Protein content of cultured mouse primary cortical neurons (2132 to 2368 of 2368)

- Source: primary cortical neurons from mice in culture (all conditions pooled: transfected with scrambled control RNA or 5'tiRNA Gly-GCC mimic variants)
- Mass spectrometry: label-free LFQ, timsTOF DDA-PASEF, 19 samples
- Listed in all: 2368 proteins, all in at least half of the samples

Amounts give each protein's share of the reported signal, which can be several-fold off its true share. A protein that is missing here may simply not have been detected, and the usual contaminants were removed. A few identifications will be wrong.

| symbol | share (ppm) | detected in |
| --- | --- | --- |
| Fam169a | 32 | 13/19 |
| Ago2 | 32 | 16/19 |
| Ralgapb | 32 | 11/19 |
| Dst | 32 | 14/19 |
| Pbx1 | 32 | 13/19 |
| Pym1 | 32 | 14/19 |
| Satb2/Satb1 | 32 | 16/19 |
| Rab9a | 31 | 15/19 |
| Pccb | 31 | 19/19 |
| Fut8 | 31 | 15/19 |
| Akap5 | 31 | 19/19 |
| Lsm8 | 31 | 11/19 |
| Kiaa1549 | 31 | 15/19 |
| Brd3 | 31 | 15/19 |
| Chmp7 | 31 | 16/19 |
| Kalrn | 31 | 17/19 |
| Adam10 | 31 | 15/19 |
| Apc | 30 | 17/19 |
| Ado | 30 | 11/19 |
| Htt | 30 | 14/19 |
| Fry | 30 | 18/19 |
| Rps6ka5 | 30 | 14/19 |
| Cdk17/Cdk18 | 30 | 11/19 |
| Son | 30 | 16/19 |
| Abraxas2 | 30 | 19/19 |
| Sirt2 | 30 | 11/19 |
| Gatad2b | 30 | 19/19 |
| Txndc5 | 30 | 12/19 |
| Trim32 | 30 | 18/19 |
| Eny2 | 30 | 11/19 |
| Sel1l | 29 | 16/19 |
| Stmn4 | 29 | 10/19 |
| Prkaa2 | 29 | 14/19 |
| Kiaa0513 | 29 | 14/19 |
| Wnk2 | 29 | 15/19 |
| Usp10 | 29 | 17/19 |
| Ppp6r3 | 29 | 17/19 |
| Grn | 29 | 16/19 |
| Osbpl9 | 29 | 14/19 |
| Czib | 29 | 13/19 |
| Marchf5 | 29 | 13/19 |
| Rph3a | 29 | 11/19 |
| Ndufaf2 | 29 | 12/19 |
| Ptpn23 | 28 | 11/19 |
| Amz2 | 28 | 12/19 |
| Brsk2 | 28 | 10/19 |
| Rtn4rl2 | 28 | 12/19 |
| Hdgfl2 | 28 | 14/19 |
| Rbm17 | 28 | 15/19 |
| Grip1 | 28 | 17/19 |
| Sltm | 28 | 13/19 |
| Stk39 | 28 | 12/19 |
| Mrps26 | 28 | 16/19 |
| Caskin1 | 28 | 16/19 |
| Pcdha4/Pcdha7 | 28 | 12/19 |
| Aip | 28 | 15/19 |
| Rundc3a | 28 | 14/19 |
| Dab2ip | 28 | 10/19 |
| Ddx21 | 27 | 17/19 |
| Nfs1 | 27 | 16/19 |
| Tmed4 | 27 | 12/19 |
| Pcbp3 | 27 | 14/19 |
| Tcaf1 | 27 | 15/19 |
| Colgalt1 | 27 | 10/19 |
| Sort1 | 27 | 13/19 |
| Dock7 | 27 | 12/19 |
| Rpl22l1 | 27 | 13/19 |
| Ripor1 | 27 | 11/19 |
| Spcs2 | 27 | 11/19 |
| Vcpip1 | 27 | 18/19 |
| Mthfd1l | 27 | 15/19 |
| Sdcbp | 27 | 10/19 |
| Tbc1d13 | 27 | 16/19 |
| Tsfm | 26 | 12/19 |
| Coa7 | 26 | 12/19 |
| Sema3c | 26 | 11/19 |
| Msn | 26 | 17/19 |
| Nrbp1 | 26 | 14/19 |
| Prpf4 | 26 | 14/19 |
| Adnp | 26 | 17/19 |
| Lxn | 26 | 11/19 |
| Fmnl2 | 26 | 18/19 |
| Rragc | 25 | 10/19 |
| Hebp1 | 25 | 13/19 |
| Pdxdc1 | 25 | 16/19 |
| Emc7 | 25 | 11/19 |
| Thyn1 | 25 | 12/19 |
| Sec23ip | 25 | 13/19 |
| Anapc4 | 25 | 13/19 |
| Atcay | 25 | 15/19 |
| Pelp1 | 25 | 11/19 |
| Tdrkh | 25 | 17/19 |
| Spin1 | 25 | 14/19 |
| Pacs2 | 25 | 15/19 |
| Cmip | 24 | 10/19 |
| Ppp6c | 24 | 13/19 |
| Slc39a10 | 24 | 15/19 |
| Pitpnm2 | 24 | 14/19 |
| Fermt2 | 24 | 14/19 |
| Mon2 | 24 | 15/19 |
| Arhgap44 | 24 | 14/19 |
| Dner | 24 | 12/19 |
| Ecpas | 24 | 16/19 |
| Gad2 | 24 | 14/19 |
| Trappc5 | 23 | 10/19 |
| Ubxn6 | 23 | 11/19 |
| Asap1 | 23 | 10/19 |
| Snx30 | 23 | 17/19 |
| Enah | 23 | 15/19 |
| Fech | 23 | 12/19 |
| Tollip | 23 | 13/19 |
| Gan | 23 | 13/19 |
| Glyr1 | 23 | 12/19 |
| Ephx1 | 23 | 12/19 |
| Pex5l | 22 | 13/19 |
| Tagln2 | 22 | 15/19 |
| Naa25 | 22 | 10/19 |
| Gak | 22 | 13/19 |
| Babam2 | 22 | 15/19 |
| Slc39a6 | 22 | 17/19 |
| Dgkh | 22 | 11/19 |
| Nnt | 22 | 13/19 |
| Mturn | 22 | 12/19 |
| Eea1 | 22 | 16/19 |
| Nit2 | 21 | 10/19 |
| Coro7 | 21 | 11/19 |
| Rbm39 | 21 | 10/19 |
| Lamtor1 | 21 | 11/19 |
| Ica1 | 21 | 11/19 |
| Arhgef12 | 21 | 14/19 |
| Nampt | 21 | 13/19 |
| Rgs7 | 21 | 10/19 |
| Adk | 21 | 10/19 |
| Ccz1 | 21 | 10/19 |
| Xrn2 | 21 | 14/19 |
| Rasgrf2 | 21 | 10/19 |
| Stau1 | 21 | 13/19 |
| Clvs2 | 21 | 12/19 |
| Slc25a51 | 20 | 13/19 |
| Pex11b | 20 | 10/19 |
| Srgap1 | 20 | 10/19 |
| Camsap2 | 20 | 11/19 |
| Fkbp5 | 20 | 16/19 |
| Psme3 | 20 | 12/19 |
| Pde10a | 20 | 11/19 |
| Nedd8 | 20 | 10/19 |
| Clcn4 | 20 | 10/19 |
| Srsf10 | 20 | 11/19 |
| Dcun1d1 | 19 | 11/19 |
| Dgke | 19 | 11/19 |
| Armc8 | 19 | 12/19 |
| Sumo1 | 19 | 14/19 |
| Nudcd2 | 19 | 11/19 |
| Kif5a | 18 | 12/19 |
| Pex5 | 18 | 10/19 |
| Crabp1 | 18 | 12/19 |
| Gopc | 18 | 10/19 |
| Lrrc40 | 18 | 10/19 |
| Tacc2 | 18 | 12/19 |
| Golga3 | 18 | 17/19 |
| Pdpr | 17 | 12/19 |
| Uba5 | 17 | 10/19 |
| Elp4 | 17 | 14/19 |
| Hspa1a/Hspa1b | 17 | 13/19 |
| Pigs | 17 | 10/19 |
| Cherp | 17 | 11/19 |
| Asrgl1 | 17 | 10/19 |
| Mrpl19 | 17 | 12/19 |
| Myh14 | 17 | 11/19 |
| Rap1gap2 | 17 | 10/19 |
| Ncbp2 | 17 | 12/19 |
| Cul4a | 17 | 14/19 |
| Btbd8 | 17 | 18/19 |
| Strn | 17 | 10/19 |
| Elp3 | 17 | 11/19 |
| Ndufb1 | 17 | 11/19 |
| Sar1a | 16 | 11/19 |
| Gfra2 | 16 | 11/19 |
| Kcnma1 | 16 | 12/19 |
| Tpm4 | 16 | 10/19 |
| Ndel1 | 16 | 12/19 |
| Timm29 | 16 | 10/19 |
| Clpx | 16 | 15/19 |
| Ctif | 16 | 12/19 |
| Wdr6 | 16 | 12/19 |
| Katnb1 | 16 | 13/19 |
| Rasal1 | 16 | 11/19 |
| Mrps30 | 16 | 12/19 |
| Dnajb12 | 16 | 12/19 |
| Mrpl47 | 16 | 12/19 |
| Shank2 | 16 | 10/19 |
| Yme1l1 | 16 | 11/19 |
| Slc25a10 | 15 | 11/19 |
| Chm | 15 | 10/19 |
| Mycbp2 | 15 | 11/19 |
| Ddx39a | 15 | 10/19 |
| Abhd6 | 15 | 11/19 |
| Nacad | 14 | 13/19 |
| Ttc3 | 14 | 15/19 |
| Ggps1 | 14 | 10/19 |
| Timm10b | 14 | 10/19 |
| Ccdc47 | 14 | 10/19 |
| Nos1 | 13 | 11/19 |
| Hmgcr | 13 | 14/19 |
| Arih1 | 13 | 10/19 |
| Trappc2l | 13 | 10/19 |
| Ttc1 | 13 | 10/19 |
| Cdc42bpa | 13 | 11/19 |
| Zmiz2/Zmiz1 | 13 | 11/19 |
| Txnrd2 | 13 | 10/19 |
| Timm44 | 13 | 10/19 |
| Mff | 13 | 10/19 |
| Polr2b | 12 | 11/19 |
| Acbd6 | 12 | 10/19 |
| Reps1/Reps2 | 12 | 10/19 |
| GOLGA7B | 12 | 10/19 |
| Myl6b | 12 | 10/19 |
| Jagn1 | 12 | 11/19 |
| Mrpl37 | 12 | 11/19 |
| Birc6 | 12 | 10/19 |
| Serpine2 | 12 | 11/19 |
| Rsl1d1 | 11 | 10/19 |
| Ndfip2 | 11 | 12/19 |
| Nt5c3a | 11 | 10/19 |
| Hibch | 11 | 11/19 |
| Avl9 | 11 | 10/19 |
| Vps35l | 11 | 10/19 |
| Adgrb3/Adgrb2 | 11 | 10/19 |
| Ocrl | 11 | 10/19 |
| Ranbp2 | 10 | 13/19 |
| Nop2 | 10 | 11/19 |
| Dhx57 | 9.9 | 10/19 |
| FAM120A | 9.6 | 10/19 |
| Synrg | 8.5 | 10/19 |
| Eif2b2 | 8.5 | 10/19 |
| Ociad2 | 6.4 | 11/19 |
| Chkb | 6.1 | 10/19 |